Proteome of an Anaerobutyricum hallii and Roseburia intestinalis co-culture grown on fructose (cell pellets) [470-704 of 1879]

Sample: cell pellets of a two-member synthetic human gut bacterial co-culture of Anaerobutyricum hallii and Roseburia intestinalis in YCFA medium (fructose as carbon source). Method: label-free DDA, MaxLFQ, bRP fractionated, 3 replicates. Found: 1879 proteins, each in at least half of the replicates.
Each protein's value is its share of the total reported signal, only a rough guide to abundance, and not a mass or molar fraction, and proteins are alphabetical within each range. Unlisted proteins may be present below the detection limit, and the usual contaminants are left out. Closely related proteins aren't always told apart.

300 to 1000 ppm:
- CS4B02G328000.1.cds1
- EET58197.1 carboxyl transferase domain protein from Marvinbryantia formatexigens
- WP_005344029.1 30S ribosomal protein S18
- WP_005344706.1 sugar phosphate isomerase/epimerase
- WP_005347536.1 30S ribosomal protein S17 from Anaerobutyricum hallii
- WP_005350505.1 BMC domain-containing protein
- WP_006855254.1 galactose mutarotase from Roseburia intestinalis
- WP_006855265.1 ATP synthase F1 subunit delta from Roseburia intestinalis
- WP_006855334.1 lysine--tRNA ligase from Roseburia intestinalis
- WP_006855399.1 methyl-accepting chemotaxis protein from Roseburia intestinalis
- WP_006855400.1 threonine--tRNA ligase from Roseburia intestinalis
- WP_006855506.1 bifunctional 4-hydroxy-2-oxoglutarate aldolase/2-dehydro-3-deoxy-phosphogluconate aldolase from Roseburia intestinalis
- WP_006855518.1 Hsp33 family molecular chaperone HslO from Roseburia intestinalis
- WP_006855602.1 glycosylase from Roseburia intestinalis
- WP_006855789.1 aspartate--tRNA ligase from Roseburia intestinalis
- WP_006855809.1 dihydroorotate dehydrogenase electron transfer subunit from Roseburia intestinalis
- WP_006855911.1 DUF3048 domain-containing protein from Roseburia intestinalis
- WP_006855937.1 ABC transporter ATP-binding protein
- WP_006855938.1 ABC transporter permease subunit from Roseburia intestinalis
- WP_006856045.1 oligoendopeptidase F from Roseburia intestinalis
- WP_006856154.1 DegV family protein from Roseburia intestinalis
- WP_006856246.1 toxic anion resistance protein from Roseburia intestinalis
- WP_006856282.1 NTP transferase domain-containing protein from Roseburia intestinalis
- WP_006856297.1 response regulator transcription factor from Roseburia intestinalis
- WP_006856315.1 glyceraldehyde 3-phosphate reductase from Roseburia intestinalis
- WP_006856421.1 alpha-N-arabinofuranosidase from Roseburia intestinalis
- WP_006856710.1 TIGR03905 family TSCPD domain-containing protein from Roseburia intestinalis
- WP_006856993.1 3-phosphoserine/phosphohydroxythreonine transaminase from Roseburia intestinalis
- WP_006857010.1 molecular chaperone DnaJ from Roseburia intestinalis
- WP_006857014.1 4-hydroxy-tetrahydrodipicolinate synthase from Roseburia intestinalis
- WP_006857025.1 HAMP domain-containing protein from Roseburia intestinalis
- WP_006857197.1 Fe-S cluster assembly scaffold protein NifU from Roseburia intestinalis
- WP_006857503.1 GTP-sensing pleiotropic transcriptional regulator CodY from Roseburia intestinalis
- WP_006857631.1 recombinase RecA from Roseburia intestinalis
- WP_006857790.1 YidC/Oxa1 family membrane protein insertase from Roseburia intestinalis
- WP_006857850.1 preprotein translocase subunit SecY from Roseburia intestinalis
- WP_006857860.1 30S ribosomal protein S17
- WP_006857878.1 orotidine-5'-phosphate decarboxylase from Roseburia intestinalis
- WP_006858021.1 hypothetical protein from Roseburia intestinalis
- WP_006858027.1 response regulator
- WP_006858039.1 protein-glutamate O-methyltransferase CheR from Roseburia intestinalis
- WP_006858095.1 L-ribulose-5-phosphate 4-epimerase from Roseburia intestinalis
- WP_006858100.1 L-arabinose isomerase from Roseburia intestinalis
- WP_006858169.1 alanine--glyoxylate aminotransferase family protein from Roseburia intestinalis
- WP_006858170.1 chemotaxis protein from Roseburia intestinalis
- WP_006858175.1 hypothetical protein from Roseburia intestinalis
- WP_006858213.1 pyruvate kinase from Roseburia intestinalis
- WP_006858225.1 branched-chain amino acid aminotransferase from Roseburia intestinalis
- WP_006858260.1 from Roseburia intestinalis
- WP_006858330.1 methylglyoxal synthase
- WP_006858550.1 phosphoribosylaminoimidazolecarboxamide formyltransferase from Roseburia intestinalis
- WP_006858552.1 PFL family protein from Roseburia intestinalis
- WP_006858556.1 aminopeptidase P family protein from Roseburia intestinalis
- WP_006858595.1 pyridoxal phosphate-dependent aminotransferase from Roseburia intestinalis
- WP_006858706.1 YbaB/EbfC family nucleoid-associated protein
- WP_006858753.1 acetolactate synthase small subunit
- WP_006858876.1 metal-dependent transcriptional regulator from Roseburia intestinalis
- WP_006858906.1 UMP kinase
- WP_006858989.1 SufD family Fe-S cluster assembly protein from Roseburia intestinalis
- WP_006859126.1 DUF2225 domain-containing protein from Roseburia intestinalis
- WP_006859401.1 AIM24 family protein from Roseburia intestinalis
- WP_015521299.1 IreB family regulatory phosphoprotein from Roseburia intestinalis
- WP_015521551.1 M18 family aminopeptidase from Roseburia intestinalis
- WP_015522161.1 HAMP domain-containing protein from Roseburia intestinalis
- WP_015559782.1 GDP-L-fucose synthase from Roseburia intestinalis
- WP_015559808.1 orotate phosphoribosyltransferase
- WP_015559910.1 IMP cyclohydrolase-like protein from Roseburia intestinalis
- WP_015559928.1 amino acid ABC transporter ATP-binding protein from Roseburia intestinalis
- WP_015559942.1 tryptophan--tRNA ligase from Roseburia intestinalis
- WP_015560506.1 phenylalanine--tRNA ligase subunit alpha
- WP_015560519.1 NADP-dependent isocitrate dehydrogenase from Roseburia intestinalis
- WP_015561195.1 HIT family protein from Roseburia intestinalis
- WP_021906548.1 transcription termination/antitermination factor NusG
- WP_021906682.1 RidA family protein
- WP_021906797.1 aspartate carbamoyltransferase regulatory subunit
- WP_021906989.1 3-phosphoserine/phosphohydroxythreonine transaminase
- WP_021907066.1 hypothetical protein
- WP_021907102.1 orotidine-5'-phosphate decarboxylase
- WP_021907228.1 HPr family phosphocarrier protein
- WP_021907615.1 PFL family protein
- WP_021907673.1 elongation factor P
- WP_021908331.1 F0F1 ATP synthase subunit beta from Anaerobutyricum hallii
- WP_022112969.1 ribosome assembly RNA-binding protein YhbY from Roseburia intestinalis
- WP_022113087.1 N-acetyl sugar amidotransferase from Roseburia intestinalis
- WP_022113335.1 methionine adenosyltransferase from Roseburia intestinalis
- WP_044998497.1 bifunctional 5,10-methylenetetrahydrofolate dehydrogenase/5,10-methenyltetrahydrofolate cyclohydrolase from Roseburia intestinalis
- WP_044999178.1 alpha/beta fold hydrolase from Roseburia intestinalis
- WP_044999444.1 threonine ammonia-lyase from Roseburia intestinalis
- WP_044999472.1 UDPGP type 1 family protein from Roseburia intestinalis
- WP_082241365.1 motility protein A from Roseburia intestinalis
- WP_096239070.1 PTS transporter subunit EIIA from Anaerobutyricum hallii
- WP_096239108.1 glutamine--fructose-6-phosphate transaminase (isomerizing) from Anaerobutyricum hallii
- WP_096239388.1 carbamoyl-phosphate synthase large subunit from Anaerobutyricum hallii
- WP_096239391.1 LL-diaminopimelate aminotransferase from Anaerobutyricum hallii
- WP_096239447.1 beta-ketoacyl-ACP synthase II
- WP_096239489.1 UMP kinase
- WP_096239518.1 ribulokinase from Anaerobutyricum hallii
- WP_096239584.1 pyridoxal phosphate-dependent aminotransferase from Anaerobutyricum soehngenii
- WP_096239610.1 transcription termination/antitermination protein NusA from Anaerobutyricum hallii
- WP_096240271.1 phosphoribosylformylglycinamidine synthase from Anaerobutyricum hallii
- WP_096240381.1 putative manganese-dependent inorganic diphosphatase from Anaerobutyricum hallii
- WP_096240385.1 SEC-C domain-containing protein
- WP_096240386.1 hypothetical protein from Anaerobutyricum hallii
- WP_096240432.1 argininosuccinate synthase
- WP_096240715.1 oxaloacetate decarboxylase subunit alpha from Anaerobutyricum hallii
- WP_096241138.1 F0F1 ATP synthase subunit beta from Anaerobutyricum hallii
- WP_096241189.1 50S ribosomal protein L25
- WP_096241213.1 DNA-directed RNA polymerase subunit beta'
- WP_096241216.1 transketolase from Anaerobutyricum hallii
- WP_096241300.1 diol dehydratase reactivase subunit alpha from Anaerobutyricum hallii
- WP_096241307.1 glycogen/starch/alpha-glucan phosphorylase
- WP_096241393.1 F0F1 ATP synthase subunit alpha
- WP_096241574.1 glycine--tRNA ligase from Anaerobutyricum hallii
- WP_118412991.1 CTP synthase from Roseburia intestinalis
- WP_118590119.1 phenylalanine--tRNA ligase subunit beta from Roseburia intestinalis
- WP_118591962.1 beta-glucosidase from Roseburia intestinalis
- WP_123864871.1 hypothetical protein
- WP_134523062.1 isoleucine--tRNA ligase from Roseburia intestinalis
- WP_134523303.1 ribosome maturation factor RimP from Roseburia intestinalis
- WP_134523412.1 bifunctional (p)ppGpp synthetase/guanosine-3',5'-bis(diphosphate) 3'-pyrophosphohydrolase from Roseburia intestinalis

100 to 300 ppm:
- EET59603.1 proline--tRNA ligase from Marvinbryantia formatexigens
- WP_005344620.1 translation initiation factor IF-1
- WP_005346363.1 ACT domain-containing protein
- WP_006855264.1 F0F1 ATP synthase subunit B from Roseburia intestinalis
- WP_006855267.1 ATP synthase F1 subunit gamma
- WP_006855302.1 enoyl-[acyl-carrier-protein] reductase FabK from Roseburia intestinalis
- WP_006855638.1 phosphoribosylamine--glycine ligase from Roseburia intestinalis
- WP_006855790.1 histidine--tRNA ligase from Roseburia intestinalis
- WP_006855810.1 dihydroorotase from Roseburia intestinalis
- WP_006855936.1 ATP-binding cassette domain-containing protein from Roseburia intestinalis
- WP_006855939.1 ABC transporter permease from Roseburia intestinalis
- WP_006855967.1 cell division protein ZapA from Roseburia intestinalis
- WP_006856009.1 5-dehydro-4-deoxy-D-glucuronate isomerase from Roseburia intestinalis
- WP_006856018.1 extracellular solute-binding protein from Roseburia intestinalis
- WP_006856055.1 guanylate kinase from Roseburia intestinalis
- WP_006856073.1 histidinol dehydrogenase from Roseburia intestinalis
- WP_006856097.1 hypothetical protein from Roseburia intestinalis
- WP_006856173.1 sulfide/dihydroorotate dehydrogenase-like FAD/NAD-binding protein
- WP_006856193.1 purine-nucleoside phosphorylase from Roseburia intestinalis
- WP_006856217.1 cytidylate kinase-like family protein from Roseburia intestinalis
- WP_006856339.1 SseB family protein from Roseburia intestinalis
- WP_006856402.1 D-alanine--D-alanine ligase from Roseburia intestinalis
- WP_006856425.1 shikimate dehydrogenase from Roseburia intestinalis
- WP_006856441.1 hypothetical protein from Roseburia intestinalis
- WP_006856452.1 thioether cross-link-forming SCIFF peptide maturase
- WP_006856567.1 hypothetical protein from Roseburia intestinalis
- WP_006856629.1 alpha-galactosidase from Roseburia intestinalis
- WP_006856642.1 thiamine pyrophosphate-binding protein from Roseburia intestinalis
- WP_006856695.1 hypothetical protein from Roseburia intestinalis
- WP_006856752.1 hypothetical protein from Roseburia intestinalis
- WP_006856947.1 septum formation inhibitor Maf from Roseburia intestinalis
- WP_006857007.1 heat-inducible transcription repressor HrcA from Roseburia intestinalis
- WP_006857018.1 saccharopine dehydrogenase family protein from Roseburia intestinalis
- WP_006857093.1 glycerol kinase GlpK from Roseburia intestinalis
- WP_006857409.1 aldo/keto reductase from Roseburia intestinalis
- WP_006857483.1 flagellar motor switch phosphatase FliY from Roseburia intestinalis
- WP_006857484.1 flagellar motor switch protein FliM
- WP_006857643.1 SH3 domain-containing protein from Roseburia intestinalis
- WP_006857673.1 cytochrome c oxidase subunit IV from Roseburia intestinalis
- WP_006857736.1 DNA gyrase subunit A
- WP_006857879.1 methyl-accepting chemotaxis protein from Roseburia intestinalis
- WP_006857955.1 ATP-binding cassette domain-containing protein from Roseburia intestinalis
- WP_006858126.1 xylulokinase from Roseburia intestinalis
- WP_006858217.1 ATP-dependent protease ATP-binding subunit ClpX from Roseburia intestinalis
- WP_006858257.1 hypothetical protein from Roseburia intestinalis
- WP_006858263.1 UDP-glucose--hexose-1-phosphate uridylyltransferase from Roseburia intestinalis
- WP_006858278.1 carbohydrate ABC transporter permease, partial from Roseburia intestinalis
- WP_006858302.1 formate--tetrahydrofolate ligase from Roseburia intestinalis
- WP_006858309.1 2Fe-2S iron-sulfur cluster binding domain-containing protein from Roseburia intestinalis
- WP_006858586.1 nicotinate phosphoribosyltransferase from Roseburia intestinalis
- WP_006858636.1 extracellular solute-binding protein from Roseburia intestinalis
- WP_006858657.1 redox-regulated ATPase YchF from Roseburia intestinalis
- WP_006859047.1 30S ribosomal protein S12
- WP_006859165.1 RNA polymerase sigma factor RpoD from Roseburia intestinalis
- WP_006859480.1 methyltransferase domain-containing protein
- WP_006859631.1 methylenetetrahydrofolate reductase
- WP_015520098.1 diaminopimelate decarboxylase
- WP_015520213.1 aspartate--ammonia ligase
- WP_015520349.1 molecular chaperone HtpG from Roseburia intestinalis
- WP_015521164.1 nucleotide sugar dehydrogenase from Roseburia intestinalis
- WP_015522173.1 tRNA (cytidine(34)-2'-O)-methyltransferase
- WP_015522214.1 formate C-acetyltransferase from Roseburia intestinalis
- WP_015559982.1 sugar ABC transporter ATP-binding protein
- WP_015560053.1 type I glutamate--ammonia ligase from Roseburia intestinalis
- WP_015560217.1 Lrp/AsnC family transcriptional regulator from Roseburia intestinalis
- WP_015561252.1 phosphoribosylformylglycinamidine cyclo-ligase from Roseburia intestinalis
- WP_015561450.1 adenylosuccinate lyase from Roseburia intestinalis
- WP_021906320.1 lactoylglutathione lyase
- WP_021906798.1 aspartate carbamoyltransferase
- WP_021907261.1 3-isopropylmalate dehydrogenase
- WP_021907677.1 co-chaperone GroES
- WP_021907692.1 PTS-dependent dihydroxyacetone kinase phosphotransferase subunit DhaM
- WP_021907745.1 serine hydroxymethyltransferase
- WP_021907797.1 translational GTPase TypA
- WP_021907914.1 adenylosuccinate lyase from Anaerobutyricum hallii
- WP_022112858.1 ribonuclease Y
- WP_022112887.1 16S rRNA (cytosine(1402)-N(4))-methyltransferase RsmH from Roseburia intestinalis
- WP_022113196.1 DNA polymerase III subunit beta from Roseburia intestinalis
- WP_022113200.1 ParA family protein from Roseburia intestinalis
- WP_022170698.1 ribose-phosphate pyrophosphokinase from Anaerobutyricum hallii
- WP_044998440.1 carbohydrate ABC transporter substrate-binding protein from Roseburia intestinalis
- WP_044998777.1 DegV family protein from Roseburia intestinalis
- WP_044998981.1 translational GTPase TypA from Roseburia intestinalis
- WP_044999248.1 BMP family ABC transporter substrate-binding protein from Roseburia intestinalis
- WP_044999298.1 chemotaxis protein from Roseburia intestinalis
- WP_044999450.1 DUF177 domain-containing protein from Roseburia intestinalis
- WP_055195947.1 adenine deaminase from Roseburia intestinalis
- WP_096238916.1 serine--tRNA ligase from Anaerobutyricum hallii
- WP_096238928.1 sugar kinase
- WP_096238961.1 single-stranded DNA-binding protein from Anaerobutyricum hallii
- WP_096238976.1 glutamate-1-semialdehyde 2,1-aminomutase
- WP_096239010.1 threonine--tRNA ligase from Anaerobutyricum hallii
- WP_096239021.1 phenylalanine--tRNA ligase subunit beta from Anaerobutyricum hallii
- WP_096239080.1 proline--tRNA ligase from Anaerobutyricum hallii
- WP_096239089.1 ABC transporter ATP-binding protein from Anaerobutyricum hallii
- WP_096239215.1 type I 3-dehydroquinate dehydratase from Anaerobutyricum hallii
- WP_096239258.1 6-phosphofructokinase from Anaerobutyricum hallii
- WP_096239596.1 alanine--tRNA ligase from Anaerobutyricum hallii
- WP_096239633.1 aminopeptidase
- WP_096239677.1 transporter substrate-binding domain-containing protein from Anaerobutyricum hallii
- WP_096239717.1 hypothetical protein
- WP_096239873.1 glutamine synthetase type III from Anaerobutyricum hallii
- WP_096240414.1 30S ribosomal protein S20 from Anaerobutyricum hallii
- WP_096240445.1 amino acid ABC transporter ATP-binding protein from Anaerobutyricum hallii
- WP_096240751.1 rod shape-determining protein
- WP_096240875.1 preprotein translocase subunit SecA
- WP_096240932.1 leucine--tRNA ligase
- WP_096240959.1 aminoacyl-histidine dipeptidase from Anaerobutyricum hallii
- WP_096241110.1 rod shape-determining protein
- WP_096241244.1 UDP-galactopyranose mutase from Anaerobutyricum hallii
- WP_096241314.1 Ig-like domain-containing protein from Anaerobutyricum hallii
- WP_096241360.1 glucose-1-phosphate thymidylyltransferase RfbA
- WP_096241377.1 glucose-1-phosphate adenylyltransferase subunit GlgD from Anaerobutyricum hallii
- WP_134523236.1 peptide chain release factor 3 from Roseburia intestinalis
- WP_134523362.1 PTS transporter subunit EIIC from Roseburia intestinalis